folD Bifunctional protein FolD, Mycolicibacterium smegmatis

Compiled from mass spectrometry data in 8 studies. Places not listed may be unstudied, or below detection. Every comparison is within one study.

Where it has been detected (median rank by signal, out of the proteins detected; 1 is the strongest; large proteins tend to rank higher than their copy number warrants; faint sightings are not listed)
cultured cells | no. 300 of 2800 (7 studies, 170 to 370)

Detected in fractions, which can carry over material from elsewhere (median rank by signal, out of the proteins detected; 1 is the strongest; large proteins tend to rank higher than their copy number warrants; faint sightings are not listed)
cultured cells, soluble fraction | no. 210 of 1600 (1 study)

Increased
altRP complement vs ΔaltRP mutant, both zinc-limited [Mycolicibacterium smegmatis mc2155 altRP deletion mutant complemented with altRP in trans cultures vs Mycolicibacterium smegmatis mc2155 altRP operon deletion mutant cultures]: 2.7x (n=3)